DG 40:7

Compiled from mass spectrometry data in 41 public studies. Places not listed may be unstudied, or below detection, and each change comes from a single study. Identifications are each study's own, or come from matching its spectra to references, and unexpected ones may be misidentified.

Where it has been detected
• blood plasma (Homo sapiens)  8 studies
• liver (Mus musculus)  6 studies
• sciatic nerve (Mus musculus)  3 studies
• blood serum (Homo sapiens)  2 studies
• Huh-7 Lok cells (Homo sapiens)  2 studies
• kidney (Mus musculus)  2 studies
• retina (Mus musculus)  2 studies
• blood plasma (Mus musculus)  2 studies
• skeletal muscle (Mus musculus)  2 studies
• blood serum (Mus musculus)  2 studies
• Huh7 cells (Homo sapiens)  1 study
• pancreatic cyst fluid (Homo sapiens)  1 study
• skeletal muscle (Homo sapiens)  1 study
• muscle (Homo sapiens)  1 study
• liver (Homo sapiens)  1 study
• prostate (Homo sapiens)  1 study
• hepatocytes (Homo sapiens)  1 study
• temporal cortex (Brodmann area 38) (Homo sapiens)  1 study
• Hep3B cells (Homo sapiens)  1 study
• cecal contents (Mus musculus)  1 study
• proximal small intestine (Mus musculus)  1 study
• distal small intestine (Mus musculus)  1 study
• dorsal root ganglion (Mus musculus)  1 study
• macrophages (Mus musculus)  1 study
• epididymal adipose tissue (Mus musculus)  1 study
• heart (Mus musculus)  1 study
• inguinal adipose tissue (Mus musculus)  1 study
• perigonadal adipose tissue (Mus musculus)  1 study
• cerebrum (Mus musculus)  1 study
• blood plasma (Rattus norvegicus)  1 study
• supraspinatus muscle (Rattus norvegicus)  1 study
• distal colon (Rattus norvegicus)  1 study

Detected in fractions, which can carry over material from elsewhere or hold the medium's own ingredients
• corpus luteum, lipid droplets (Bos taurus)  1 study

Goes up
• blood plasma of mice | db/db diabetic vs db/m control | 4.8× (n=5)
• blood plasma of male C57BL/6 mice | diet reversal to 10% fat vs continued high-fat diet, at 24 weeks | 1.9× (n=8)
• serum of adult mice | TgLC vs TgL mice after tamoxifen, both fasted | 2.1× (n=4)
• serum of adult mice | fasted vs fed in TgL mice after tamoxifen | 1.7× (n=4)
• colon of rats | fish oil vs control | 4.5× (n=3)
• colon of rats | fish oil vs no fish oil, both with AOM | 7.2× (n=3)
• distal colon of rats | fish oil vs no fish oil, without tumor | 5.9× (n=3)
• distal colon of rats | fish oil vs no fish oil, with tumor | 4× (n=3)
• human Hep3B cells expressing wild-type PNPLA3 | oleic acid (24 h) vs basal medium, in wild-type PNPLA3 cells | 3.9× (n=12)
• human Hep3B cells expressing PNPLA3(I148M) | oleic acid (24 h) vs basal medium, in PNPLA3(I148M) cells | 4.2× (n=12)
• cultured primary human hepatocytes | fatty acid-enriched medium vs untreated | 2.2× (n=4)
• sciatic nerve of mice | db/db diabetic vs db/m control | 1.9× (n=10)
• femoral muscle of male C57BL/6J mice | aged (112 weeks) vs young (8 weeks) | 1.5× (n=5)

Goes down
• blood plasma of male C57BL/6 mice | high-fat diet vs control diet, at 16 weeks | 1.9× (n=10)
• serum of female C57BL/6J mice bearing subcutaneous tumors | low-fiber purified diet vs chow, both with anti-PD-1 | 5.9× (n=8)
• liver of male C57BL/6J mice | aged (112 weeks) vs young (8 weeks) | 1.7× (n=5)
• left supraspinatus muscle of rats | 60 days after rotator cuff tear vs before tear | 1.9× (n=5)